## Fibrinogen beta chain (FGB), Felis catus

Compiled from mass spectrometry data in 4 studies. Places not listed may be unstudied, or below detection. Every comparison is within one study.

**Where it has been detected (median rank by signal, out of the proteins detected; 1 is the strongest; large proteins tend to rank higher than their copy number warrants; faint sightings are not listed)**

- blood serum	no. 110 of 1600 (1 study)
- connective tissue	no. 450 of 1800 (1 study)
- heart	no. 350 of 530 (1 study)

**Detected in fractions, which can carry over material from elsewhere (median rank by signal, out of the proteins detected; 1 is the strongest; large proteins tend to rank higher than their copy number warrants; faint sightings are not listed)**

- blood plasma, extracellular vesicles	no. 3 of 120 (1 study)